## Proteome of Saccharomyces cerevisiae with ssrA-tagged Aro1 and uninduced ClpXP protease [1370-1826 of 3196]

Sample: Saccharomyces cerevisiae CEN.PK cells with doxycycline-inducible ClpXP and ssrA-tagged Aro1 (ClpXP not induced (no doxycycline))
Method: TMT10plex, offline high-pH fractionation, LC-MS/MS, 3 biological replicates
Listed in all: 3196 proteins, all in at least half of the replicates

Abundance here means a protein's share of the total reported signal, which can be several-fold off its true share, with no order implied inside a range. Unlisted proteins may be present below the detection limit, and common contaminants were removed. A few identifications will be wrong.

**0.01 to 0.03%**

ABZ1
ABZ2
ACK1
ADK1
AEP2
AIR2
ALD5
ALG8
ANT1
APM1
ARE1
ARO2
ARP3
ASE1
AST1
ATO3
BCY1
BDP1
BER1
BET3
BI3
BMT5
BOI1
BOI2
BPT1
BRE5
BUD21
BUR2
CAB2
CAN1
CAR2
CBC2
CBK1
CBP2
CCT7
CDC24
CDC42
CDC55
CDC73
CDC8
CHS5
CLF1
CMP2
COG6
COQ2
COQ8
COX2
CRH1
CTK1
CTK2
CTR86
DAP2
DBP5
DBP6
DCD1
DET1
DFR1
DID4
DPH1
DSL1
DUR1,2
DYN1
EAP1
ECM21
EGH1
ELP3
ELP4
EMP70
ENB1
ENT1
ERG12
ETR1
FCY2
FET3
FET5
FIS1
FLC3
FMC1
FMP52
FUI1
GAA1
GAP1
GAT1
GCD14
GCD6
GCN2
GDA1
GEF1
GIP4
GPH1
GPI15
GPP2
GRR1
GSY2
GTS1
GTT3
HAT1
HBS1
HCS1
HEH2
HEM1
HEM15
HIP1
HMO1
HOS3
HOS4
HSP10
HTZ1
IDI1
IML1
IMP4
INM1
IRA1
IRC21
IRC22
ISM1
IXR1
JLP2
KGD2
KRE6
LAC1
LEU9
LIA1
LOA1
LOS1
LSB3
LSO2
MCD4
MCM10
MCM6
MEC1
MIC10
MIC26
MIL1
MKS1
MNN5
MNR2
MOT2
MPH1
MPS3
MRN1
MRP20
MRP8
MRPL11
MRPL20
MRPL31
MRPL36
MRPL50
MRPL6
MRPS8
MSC7
MSH1
MSY1
MTD1
MTW1
NAB6
NBA1
NGL1
NIF3
NIT3
NMA1
NOB1
NOP10
NOP16
NPL6
NPR1
NSG1
NUP1
NUP82
OMA1
ORC1
ORC6
OSH2
OSH3
OST1
PAN2
PDH1
PET309
PEX30
PFD1
PFF1
PGA2
PGC1
PHB2
PHO13
PIP2
PLB1
PMI40
PNG1
POL1
POL3
POP5
POS5
PRC1
PRD1
PRI2
PRP8
PSG1
PUF4
PUS4
RAD3
RCF1
RCM1
REG1
REX4
RFC5
RGC1
RGD1
RIM11
RML2
RNA14
RNT1
RPL36A
RPL9A
RPN14
RPP1
RPT3
RQC1
RRP14
RRP36
RRP4
RRT14
RRT2
RSC2
RSC3
RSC30
RTC3
RTT106
RUP1
SAC7
SAM37
SAP190
SCC2
SCH9
SDH1
SDS22
SEA4
SEC11
SEC39
SEN2
SER33
SET1
SFK1
SFT2
SGN1
SHQ1
SIF2
SLK19
SMC5
SMM1
SMY1
SNF7
SNU114
SNX3
SPO14
SPP41
SPT15
SPT7
SRB4
SRP102
SRP14
SSL2
SSO1
STE23
STU1
SUL1
SUR7
SWH1
SYH1
TAF12
TAF4
TFC1
TFC3
TIF34
TIF6
TLG2
TOF1
TOM20
TOR1
TPS1
TRM11
TRM44
TRS120
TRS130
TSR3
TVP23
TVP38
UBC9
UFD1
UFD4
UTP14
UTP23
UTP30
VAC14
VAM6
VHT1
VMA8
VMS1
VPS15
VPS35
VTI1
YAP1802
YBL036C
YBR056W
YCR016W
YER010C
YER134C
YFR006W
YGK1
YGL140C
YGL185C
YHC1
YHR127W
YJR142W
YKL091C
YLL032C
YLR326W
YML018C
YML6
YMR178W
YMR315W
YNL050C
YOR020W-A
YOR283W
YOR289W
YPQ1
YPR011C
YPR098C
YRF1-3
YTA6
YTA7

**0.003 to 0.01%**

ABF1
AGE2
AIM6
ARC19
ARP9
ATP10
BCD1
BCH2
BEM1
BNA4
BRN1
BUD6
BUD7
CAB3
CAB5
CAF40
CMK1
COG8
CSC1
CTF4
CUZ1
DAM1
DBF2
DDI1
DFG5
FAP1
FBP26
FPK1
FRE1
FZO1
GET2
GNP1
GPC1
GRE2
HDA2
HOF1
HPR1
HRP1
HSE1
HTB1
IGO2
IRR1
KIN1
LAM6
LDH1
LRP1
LTE1
MAP2
MCM5
MDM36
MHP1
MHT1
MOT1
MPD1
MRPL27
MRPL9
MRPS12
NGG1
NNF2
NRK1
NSA1
NUT1
OST2
PAL1
PAN3
PEP5
PER1
PER33
PHA2
PHO2
PHO8
PIB2
PIH1
PKC1
PNT1
PPZ1
PRP24
PTM1
RAS2
RIM20
ROY1
RPM2
RRP6
RSC1
RSC4
SCM4
SCO1
SCT1
SDH3
SEC10
SEC3
SHE4
SKN7
SNF2
SNL1
SOL2
SOP4
SPO7
STV1
SWR1
TAE1
TAF1
TAF7
TIF35
TMA7
TMC1
TMN3
TOM71
TPO5
VAM7
VCX1
YBR096W
YCG1
YDL157C
YGR210C
YHR112C
YML096W
YOL057W
YOL107W
YOR385W
YPK9
YPP1
YPS1
YSC83
YSC84
ZRC1